== Sus scrofa Collagen type XII alpha 1 chain (COL12A1) ==

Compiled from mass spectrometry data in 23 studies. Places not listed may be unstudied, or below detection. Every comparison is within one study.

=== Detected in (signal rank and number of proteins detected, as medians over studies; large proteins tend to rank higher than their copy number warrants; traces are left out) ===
- small intestine submucosa; rank 43 of 1300 (1 study)
- longissimus dorsi muscle; rank 88 of 5100 (1 study)
- endometrium; rank 93 of 5100 (1 study)
- breast; rank 64 of 2200 (1 study)
- vocal fold; rank 67 of 1600 (1 study)
- anterior pituitary cells; rank 160 of 6400 (1 study)
- articular cartilage; rank 57 of 520 (1 study)
- cartilage; rank 25 of 54 (1 study)
- kidney; rank 220 of 3300 (1 study)
- lung lower lobe; rank 220 of 3200 (1 study)
- lung upper lobe; rank 250 of 2900 (1 study)
- lung; rank 400 of 4200 (2 studies, 200 to 590)
- lung; rank 430 of 4600 (1 study)
- artery; rank 440 of 2100 (1 study)
- granulosa cells; rank 1100 of 3700 (2 studies, 100 to 2100)
- fermented sausage (Sus scrofa with Lactococcus lactis); rank 1000 of 1900 (1 study)
- glomerulus; rank 910 of 1400 (1 study)
- pancreas; rank 2200 of 6500 (2 studies, 1900 to 2600)
- liver; rank 2400 of 5600 (1 study)
- skeletal muscle; rank 2000 of 3000 (1 study)

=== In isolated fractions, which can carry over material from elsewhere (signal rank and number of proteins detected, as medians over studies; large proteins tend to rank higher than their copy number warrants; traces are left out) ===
- breast, decellularized extracellular matrix; rank 18 of 1300 (1 study)
- small intestine, decellularized extracellular matrix; rank 12 of 220 (1 study)
- adrenal cortex, extracellular matrix; rank 13 of 66 (1 study)
- artery, decellularized extracellular matrix; rank 120 of 2400 (1 study)
- stomach, extracellular matrix; rank 68 of 560 (1 study)
- stomach, decellularized extracellular matrix; rank 75 of 310 (1 study)
- small intestine, extracellular matrix; rank 140 of 700 (1 study)

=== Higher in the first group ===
- blood plasma of female Yorkshire pigs depleted of abundant proteins, 36 h into the experiment | abdominal sepsis with early APRV vs sham laparotomy | 1.5× (n=4)

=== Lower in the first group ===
- longissimus dorsi muscle of large-body Lijiang pigs | 6 months vs 0 months old, large-body Lijiang pigs | 17× (n=3)
- longissimus dorsi muscle of small-body Lijiang pigs | 6 months vs 0 months old, small-body Lijiang pigs | 37× (n=3)